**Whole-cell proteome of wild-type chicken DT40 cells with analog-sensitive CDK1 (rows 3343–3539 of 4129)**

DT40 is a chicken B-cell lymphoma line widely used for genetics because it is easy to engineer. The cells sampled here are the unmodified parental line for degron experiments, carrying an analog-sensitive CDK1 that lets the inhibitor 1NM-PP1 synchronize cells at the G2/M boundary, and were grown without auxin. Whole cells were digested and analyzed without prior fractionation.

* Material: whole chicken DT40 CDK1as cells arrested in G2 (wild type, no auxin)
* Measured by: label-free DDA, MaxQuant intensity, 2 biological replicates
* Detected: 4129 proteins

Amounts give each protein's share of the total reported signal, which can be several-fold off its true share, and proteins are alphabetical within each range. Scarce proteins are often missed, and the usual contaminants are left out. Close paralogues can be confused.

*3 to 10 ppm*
* A0A8V0XKN9 (SH3 domain-containing protein)
* A0A8V0XMN9 (RING-type domain-containing protein)
* A0A8V0Y0A2 (SH3KBP1 binding protein 1)
* ACAC (Acetyl-CoA carboxylase)
* ACSF3 (Acyl-CoA synthetase family member 3)
* ACYP1 (Acylphosphatase-1)
* ADAM10 (Disintegrin and metalloproteinase domain-containing protein 10)
* AKAP9 (A-kinase anchoring protein 9)
* APPL1 (Adaptor protein, phosphotyrosine interacting with PH domain and leucine zipper 1)
* APTX (Aprataxin)
* ARL9 (ADP ribosylation factor like GTPase 9)
* ARPC5L (Actin-related protein 2/3 complex subunit 5)
* ATG4B (Cysteine protease ATG4B)
* ATP1B1 (Sodium/potassium-transporting ATPase subunit beta-1)
* BCL2L13 (BCL2 like 13)
* BRCA1 (RING-type E3 ubiquitin transferase)
* BRD7 (Bromodomain containing 7)
* BROX (BRO1 domain-containing protein BROX)
* BTD (Biotinidase)
* CAPN7 (Calpain 7)
* CASC3 (Protein CASC3)
* CCDC124 (Coiled-coil domain containing 124)
* CCDC94 (Splicing factor YJU2)
* CCM2 (CCM2 scaffolding protein)
* CD40 (Tumor necrosis factor receptor superfamily member 5)
* CD47 (Leukocyte surface antigen CD47)
* CD74 (CD74 molecule)
* CDCA2 (Uncharacterized protein)
* CDK5RAP2 (CDK5 regulatory subunit-associated protein 2)
* CECR1 (adenosine deaminase)
* CENPI (Centromere protein I)
* CEP170 (Centrosomal protein 170)
* CLCC1 (Chloride channel CLIC-like protein 1)
* CLP1 (Polyribonucleotide 5'-hydroxyl-kinase Clp1)
* COG6 (Conserved oligomeric Golgi complex subunit 6)
* CRKL (CRK like proto-oncogene, adaptor protein)
* CUX1 (Homeobox protein cut-like)
* CWC27 (Spliceosome-associated protein CWC27 homolog)
* CWF19L2 (CWF19 like cell cycle control factor 2)
* CYBA (Cytochrome b-245 light chain)
* DAPP1 (Dual adaptor of phosphotyrosine and 3-phosphoinositides)
* DCK (Deoxycytidine kinase)
* DDX55 (ATP-dependent RNA helicase DDX55)
* DNAAF2 (Protein kintoun)
* DNAJB4 (DnaJ heat shock protein family (Hsp40) member B4)
* DNAJC17 (DnaJ heat shock protein family (Hsp40) member C17)
* DPH5 (diphthine methyl ester synthase)
* DYNC1LI2 (Dynein light intermediate chain)
* ECE1 (Endothelin-converting enzyme 1)
* ECHDC2 (Enoyl-CoA hydratase domain containing 2)
* ELF1 (E74 like ETS transcription factor 1)
* ENDOG (Endonuclease)
* ERGIC2 (Endoplasmic reticulum-Golgi intermediate compartment protein)
* ERLEC1 (Endoplasmic reticulum lectin)
* EXOC7 (Exocyst complex component 7)
* FGD3 (FYVE, RhoGEF and PH domain containing 3)
* FKBP10 (peptidylprolyl isomerase)
* FMR1 (FMRP translational regulator 1)
* FOXK2 (Forkhead box K2)
* FZR1 (Fizzy/cell division cycle 20 related 1)
* GGCT (gamma-glutamylcyclotransferase)
* GGH (folate gamma-glutamyl hydrolase)
* GINS1 (DNA replication complex GINS protein PSF1)
* GRAMD4 (GRAM domain containing 4)
* GTF2I (General transcription factor IIi)
* GTF3C3 (Ral transcription factor IIIC subunit 3)
* HAUS3 (HAUS augmin like complex subunit 3)
* HIKESHI (Protein Hikeshi)
* HJURP (Holliday junction recognition protein)
* HOOK3 (Hook microtubule tethering protein 3)
* HTATSF1 (HIV-1 Tat specific factor 1)
* IKBKG (NF-kappa-B essential modulator)
* IL2RG (Interleukin 2 receptor subunit gamma)
* INPP4A (phosphatidylinositol-3,4-bisphosphate 4-phosphatase)
* ISCA2 (Iron-sulfur cluster assembly 2)
* KANSL3 (KAT8 regulatory NSL complex subunit 3)
* KATNA1 (Katanin p60 ATPase-containing subunit A1)
* KDM5A ([histone H3]-trimethyl-L-lysine(4) demethylase)
* KHDC4 (KH homology domain-containing protein 4)
* KIF1B (Kinesin family member 1B)
* KIFAP3 (Kinesin associated protein 3)
* KIN (Kin17 DNA and RNA binding protein)
* KNSTRN (Kinetochore-localized astrin/SPAG5 binding protein)
* LCMT1 (Leucine carboxyl methyltransferase 1)
* LHPP (Phospholysine phosphohistidine inorganic pyrophosphate phosphatase)
* LNPK (Endoplasmic reticulum junction formation protein lunapark)
* LOC100858386 (Mitogen-activated protein kinase)
* LOC107050964 (Ferredoxin-2, mitochondrial)
* LOC416924 (DUF2428 domain-containing protein)
* LOC421792 (Rhodanese domain-containing protein)
* LOC425607 (procollagen galactosyltransferase)
* MAP7D3 (MAP7 domain containing 3)
* MCUR1 (Mitochondrial calcium uniporter regulator 1)
* MED15 (Mediator of RNA polymerase II transcription subunit 15)
* MED18 (Mediator of RNA polymerase II transcription subunit 18)
* MED22 (Mediator of RNA polymerase II transcription subunit 22)
* MED31 (Mediator of RNA polymerase II transcription subunit 31)
* MED4 (Mediator of RNA polymerase II transcription subunit 4)
* METTL8 (Methyltransferase 8, methylcytidine)
* MIA3 (MIA family member 3, ER export factor)
* MIB2 (E3 ubiquitin-protein ligase MIB2)
* MIS12 (Protein MIS12 homolog)
* MNAT1 (CDK-activating kinase assembly factor MAT1)
* MPC1L (Mitochondrial pyruvate carrier)
* MSANTD2 (Myb/SANT-like DNA-binding domain-containing protein 2)
* MSH3 (DNA mismatch repair protein)
* MTR (Methionine synthase)
* MYO9B (Myosin IXB)
* NADK (NAD(+) kinase)
* NARFL (Nuclear prelamin A recognition factor-like protein)
* NCAPH2 (Condensin-2 complex subunit H2)
* NCBP3 (Nuclear cap-binding protein subunit 3)
* NCK1 (Cytoplasmic protein)
* NDUFA6 (NADH dehydrogenase [ubiquinone] 1 alpha subcomplex subunit 6)
* NDUFAF5 (Arginine-hydroxylase NDUFAF5, mitochondrial)
* NDUFV3 (NADH:ubiquinone oxidoreductase subunit V3)
* NIT2 (omega-amidase)
* NME3 (Nucleoside diphosphate kinase)
* NMRAL1 (NmrA-like family domain-containing protein 1)
* NPRL3 (GATOR complex protein NPRL3)
* NSMCE4A (Non-structural maintenance of chromosomes element 4)
* OMA1 (Metalloendopeptidase OMA1, mitochondrial)
* OSBPL9 (Oxysterol-binding protein)
* PAX5 (Paired box 5)
* PCASP2 (Paracaspase 2)
* PCF11 (PCF11 cleavage and polyadenylation factor subunit)
* PCMT1 (Protein-L-isoaspartate(D-aspartate) O-methyltransferase)
* PHAX (Phosphorylated adapter RNA export protein)
* PHF10 (PHD finger protein 10)
* PHIP (Pleckstrin homology domain interacting protein)
* PHKG1 (phosphorylase kinase)
* PIGK (GPI-anchor transamidase)
* PIK3R2 (Phosphoinositide-3-kinase regulatory subunit 2)
* PISD (Phosphatidylserine decarboxylase proenzyme, mitochondrial)
* PM20D2 (Peptidase M20 domain-containing protein 2)
* PMM1 (Phosphomannomutase)
* POT1 (Protection of telomeres protein 1)
* PPWD1 (peptidylprolyl isomerase)
* PRMT1 (Protein arginine methyltransferase 8)
* PRODH (Proline dehydrogenase)
* PRR11 (Proline rich 11)
* PTDSS1 (Phosphatidylserine synthase 1)
* PTPRE (Protein tyrosine phosphatase receptor type E)
* PTTG1IP2 (PSI domain-containing protein)
* R3HDM2 (R3H domain containing 2)
* rad9 (Cell cycle checkpoint control protein RAD9A)
* RAVER2 (Ribonucleoprotein, PTB binding 2)
* RBM15B (RNA binding motif protein 15B)
* RECQL (ATP-dependent DNA helicase)
* RECQL5 (DNA helicase)
* REPS1 (RALBP1 associated Eps domain containing 1)
* RHOG (Ras homolog family member G)
* RPTOR (Regulatory associated protein of MTOR complex 1)
* RPUSD3 (RNA pseudouridine synthase D3)
* RSRC2 (Arginine/serine-rich coiled-coil protein 2)
* SCYL3 (SCY1 like pseudokinase 3)
* SELENOK (Selenoprotein K)
* SFSWAP (Splicing factor SWAP)
* SHOC2 (Leucine-rich repeat protein SHOC-2)
* SIK3 (non-specific serine/threonine protein kinase)
* SLC12A2 (Solute carrier family 12 member 2)
* SLC25A46 (Mitochondrial outer membrane protein SLC25A46)
* SLC38A2 (Sodium-coupled neutral amino acid symporter 2)
* SMC5 (Structural maintenance of chromosomes protein 5)
* SNX8 (Sorting nexin 8)
* SRGAP3 (SLIT-ROBO Rho GTPase activating protein 3)
* SSBP3 (Single-stranded DNA-binding protein 3)
* TACC1 (Transforming acidic coiled-coil-containing protein C-terminal domain-containing protein)
* TAF1 (Transcription initiation factor TFIID subunit)
* TAX1BP1 (Tax1 binding protein 1)
* TERF2 (Telomeric repeat-binding factor 2)
* TFAP4 (Transcription factor AP-4)
* TGS1 (Trimethylguanosine synthase)
* TIMM21 (Mitochondrial import inner membrane translocase subunit Tim21)
* TK1 (Thymidine kinase, cytosolic)
* TMEM161A (Transmembrane protein 161A)
* TMEM165 (GDT1 family protein)
* TMEM65 (Transmembrane protein 65)
* TOR1A (Torsin-1A)
* TRAPPC2 (Trafficking protein particle complex subunit 2)
* TTN (Titin)
* TWISTNB (DNA-directed RNA polymerase subunit)
* TWNK (Twinkle mtDNA helicase)
* UBE2A (Ubiquitin conjugating enzyme E2 A)
* UBP1 (Upstream binding protein 1)
* UGGT2 (UDP-glucose glycoprotein glucosyltransferase 2)
* UNK (Unk zinc finger)
* USP33 (Ubiquitin carboxyl-terminal hydrolase)
* UXS1 (UDP-glucuronic acid decarboxylase 1)
* VAMP7 (Vesicle-associated membrane protein 7)
* WBP4 (WW domain-binding protein 4)
* WDR33 (WD repeat domain 33)
* WDR44 (WD repeat-containing protein 44)
* WDR48 (WD repeat-containing protein 48)
* WSB2 (WD repeat and SOCS box containing 2)
* XRCC5 (X-ray repair cross complementing 5)
* ZNF451 (Zinc finger protein 451)